# Protein content of mouse frontal cortex on a control diet (rows 1–231 of 1386)

Frontal cortex was taken from adult male C57BL/6 mice that were fed a control diet (12% of calories from fat) for 20 weeks and not stressed. They are the reference group of a study on chronic restraint stress and Western-style diet. Proteins were identified by label-free tandem mass spectrometry, with abundance estimated from spectral counts (emPAI).

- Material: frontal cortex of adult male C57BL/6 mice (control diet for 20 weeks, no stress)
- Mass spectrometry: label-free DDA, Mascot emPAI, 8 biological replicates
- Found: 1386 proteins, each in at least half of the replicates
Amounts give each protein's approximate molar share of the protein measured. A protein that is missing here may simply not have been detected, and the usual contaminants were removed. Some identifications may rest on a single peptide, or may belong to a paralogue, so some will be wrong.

- Basp1: 1.4%
- Stmn1: 1.3%
- Hspe1: 0.88%
- Ywhae: 0.8%
- Calm1: 0.77%
- Mt3: 0.73%
- Ywhaz: 0.73%
- Ywhag: 0.67%
- Ckb: 0.65%
- Tuba1a: 0.59%
- Snca: 0.57%
- Sod1: 0.56%
- Cfl1: 0.52%
- Nme1: 0.52%
- Cend1: 0.51%
- Cycs: 0.51%
- Aldoa: 0.51%
- Actb: 0.49%
- Sncb: 0.48%
- Gap43: 0.47%
- Stx1b: 0.47%
- Atp5f1b: 0.47%
- Dpysl2: 0.47%
- Tuba4a: 0.47%
- Vsnl1: 0.46%
- Pgam1: 0.45%
- Stxbp1: 0.45%
- Dbi: 0.45%
- Tubb4b: 0.44%
- Ppia: 0.44%
- Cnp: 0.44%
- Gnao1: 0.44%
- Tubb4a: 0.43%
- Gstm1: 0.43%
- Tmsb4x: 0.42%
- Atp5pf: 0.42%
- Park7: 0.41%
- Ywhaq: 0.41%
- Ywhab: 0.41%
- Tubb5: 0.4%
- Atp5f1a: 0.4%
- Atp5pd: 0.39%
- Atp1b1: 0.38%
- Atp1a3: 0.36%
- Ppp1r1b: 0.36%
- Pkm: 0.36%
- Arf1: 0.35%
- Hspd1: 0.35%
- Hspa8: 0.35%
- Tubb2a: 0.34%
- Gng3: 0.34%
- Arf5: 0.34%
- Prdx2: 0.33%
- Pgk1: 0.33%
- Got1: 0.33%
- Ywhah: 0.33%
- Gng2: 0.33%
- Eno2: 0.32%
- Snap25: 0.32%
- Alb: 0.32%
- Hba: 0.32%
- Napb: 0.31%
- Uqcrb: 0.31%
- Cox5a: 0.31%
- Nme2: 0.3%
- Vamp2: 0.3%
- Eno1: 0.3%
- Prdx6: 0.3%
- Atp6v1a: 0.29%
- Hpcal4: 0.29%
- Atp1a1: 0.29%
- Ndufa4: 0.29%
- Stx1a: 0.28%
- Hsp90aa1: 0.28%
- Pacsin1: 0.28%
- Pfn2: 0.28%
- Syn1: 0.28%
- Prdx1: 0.28%
- Ppp3r1: 0.28%
- Gapdh: 0.27%
- Camkv: 0.27%
- Ldhb: 0.27%
- Atp1a2: 0.27%
- Aldoc: 0.26%
- Tubb3: 0.26%
- Rab3a: 0.25%
- Hpca: 0.25%
- Slc25a4: 0.25%
- Tufm: 0.25%
- Tagln3: 0.24%
- Sh3gl2: 0.24%
- Dnm1: 0.24%
- Nsf: 0.23%
- Hsp90ab1: 0.23%
- Tceal5: 0.23%
- Aco2: 0.23%
- Sptan1: 0.22%
- Tpm3: 0.22%
- Atp6v1b2: 0.22%
- Pea15: 0.22%
- Vdac1: 0.22%
- Rab10: 0.22%
- Ncald: 0.21%, detected in 7 of 8
- Gdi1: 0.21%
- Septin5: 0.21%
- Rab1b: 0.21%
- Plp1: 0.21%
- Pfn1: 0.21%
- Mdh2: 0.21%
- Gdi2: 0.21%
- Pcp4: 0.2%
- Tpm1: 0.2%
- Dstn: 0.2%
- Ensa: 0.2%
- Cltc: 0.2%
- Uqcrfs1: 0.19%
- Prdx5: 0.19%
- Ppp3ca: 0.19%
- Got2: 0.19%
- Skp1: 0.19%
- Pdhb: 0.19%
- Gstm5: 0.19%
- Ube2n: 0.19%
- Tmsb10: 0.19%, detected in 7 of 8
- Acta2: 0.19%
- Eef1a1: 0.18%
- Rab7a: 0.18%
- Rab14: 0.18%
- Ldha: 0.18%
- Idh3a: 0.18%
- Atp6v1c1: 0.18%
- Pebp1: 0.18%
- Tpi1: 0.18%
- Slc1a2: 0.18%
- Abat: 0.18%
- Calr: 0.18%
- Rap2b: 0.18%
- Hnrnpa2b1: 0.18%
- Fh: 0.18%
- Crmp1: 0.17%
- Cox4i1: 0.17%
- Glul: 0.17%
- Syt1: 0.17%
- Ak1: 0.17%
- Glud1: 0.17%
- Map2: 0.17%
- Ckmt1: 0.17%
- Sptbn1: 0.17%
- Cmpk1: 0.17%
- Tceal3: 0.17%
- Ndufs3: 0.16%
- Sfxn3: 0.16%
- Tppp: 0.16%
- Atp5if1: 0.16%
- Syn2: 0.16%
- Pitpna: 0.16%
- Ppp2r1a: 0.16%
- Mapk1: 0.16%
- Cs: 0.16%
- Uchl1: 0.16%
- Rab2a: 0.16%
- Ndufs6: 0.16%
- Mrps36: 0.15%
- Uqcrh: 0.15%
- Cdc42: 0.15%
- Hspa5: 0.15%
- Rab35: 0.15%
- Uqcrc1: 0.15%
- Pdha1: 0.15%
- Slc25a22: 0.15%
- Slc25a5: 0.15%
- Hk1: 0.15%
- Rab1a: 0.15%, detected in 7 of 8
- Hras: 0.15%
- Cltb: 0.15%
- Eif5a: 0.14%
- Camk2a: 0.14%
- Calb1: 0.14%
- Pura: 0.14%
- Csrp1: 0.14%
- Phf24: 0.14%
- Rplp2: 0.14%
- Ndufv3: 0.14%
- Gpm6a: 0.14%
- Ndufs5: 0.14%
- Cox6c: 0.14%, detected in 7 of 8
- Elob: 0.14%
- Sod2: 0.14%
- Ndufa12: 0.14%
- Cplx1: 0.14%
- Ap2b1: 0.14%
- Thy1: 0.14%
- Gnai1: 0.14%
- Mtpn: 0.14%
- Rac1: 0.13%
- Eef1a2: 0.13%
- Ndufa6: 0.13%
- Septin6: 0.13%
- Atp2b2: 0.13%
- Cst3: 0.13%
- Rap1b: 0.13%
- Septin11: 0.13%
- Amph: 0.13%
- Epb41l3: 0.13%
- Atp5f1c: 0.13%
- Ndufa5: 0.13%
- Nsfl1c: 0.13%
- Dnajc5: 0.13%
- Rap2a: 0.13%, detected in 7 of 8
- Camk2b: 0.13%
- Pcbp1: 0.13%
- Gpd2: 0.13%
- Mdh1: 0.13%
- Ndufa8: 0.12%
- Napa: 0.12%
- Atp2b1: 0.12%
- Map6: 0.12%
- Ndufc2: 0.12%
- Dctn2: 0.12%
- Rab6b: 0.12%
- Efhd2: 0.12%
- Pdia3: 0.12%
- Stip1: 0.12%
- Nudt3: 0.12%
- Uqcrc2: 0.12%
- Ptms: 0.12%
- Cplx2: 0.12%
- Atp6v1e1: 0.12%
- Rab3b: 0.12%
- Etfa: 0.12%
- Tpt1: 0.12%

The top of the list is dominated by neuronal and synaptic proteins: Basp1, stathmin, 14-3-3 isoforms, calmodulin, synucleins, syntaxin-1B and Munc18-1 (Stxbp1), along with glycolytic and ATP synthase subunits. The astrocytic glutamate transporter GLT-1 (Slc1a2) and the myelin enzyme CNPase represent glia. Hemoglobin reflects blood retained in the tissue.